# PC O-37:7

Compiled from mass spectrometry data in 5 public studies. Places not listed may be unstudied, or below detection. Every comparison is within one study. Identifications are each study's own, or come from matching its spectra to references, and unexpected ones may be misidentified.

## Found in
- HEK293 cells (Homo sapiens) [1 study]
- HCT116 spheroids (Homo sapiens) [1 study]
- HT-29 spheroids (Homo sapiens) [1 study]
- adrenal gland (Mus musculus) [1 study]
- brown adipose tissue (Mus musculus) [1 study]
- kidney (Mus musculus) [1 study]
- skeletal muscle (Mus musculus) [1 study]
- testis (Mus musculus) [1 study]
- lung (Mus musculus) [1 study]
- heart (Mus musculus) [1 study]
- mPDAC1 cells (Mus musculus) [1 study]
- pancreatic cancer cells (Mus musculus) [1 study]

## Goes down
- whole-body Gclc knockout vs wild type, both tamoxifen-treated [serum of adult mice]: 1.7× (n=4)
- lipid-depleted vs lipid-replete serum, in RPMI [KrasG12D; Trp53-null mouse pancreatic ductal adenocarcinoma cells (mPDAC1) cultured in RPMI-1640]: 5.4× (n=3)
- lipid-depleted vs lipid-replete serum, in TIFM [KrasG12D; Trp53-null mouse pancreatic ductal adenocarcinoma cells (mPDAC1) cultured in TIFM]: 4.3× (n=3)
- lipid-depleted vs lipid-replete serum, in TIFM + arginine [KrasG12D; Trp53-null mouse pancreatic ductal adenocarcinoma cells (mPDAC1) cultured in TIFM supplemented with 1.149 mM arginine]: 4× (n=3)